Danio rerio srp68 (Signal recognition particle subunit SRP68) [A7YYE9]

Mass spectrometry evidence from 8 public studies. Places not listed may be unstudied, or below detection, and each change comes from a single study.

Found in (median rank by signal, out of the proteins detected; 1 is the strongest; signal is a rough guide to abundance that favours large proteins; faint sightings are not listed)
liver | #720 of 5200 (1 study)
PAC2 cells | #1500 of 6400 (1 study)
embryo | #1200 of 2700 (2 studies, 980 to 1400)
larval trunk | #1800 of 5700 (1 study)
atrium | #1900 of 5300 (1 study)
ventricle | #2000 of 5000 (1 study)
larva | #2200 of 6000 (1 study)
sperm | #2100 of 4700 (1 study)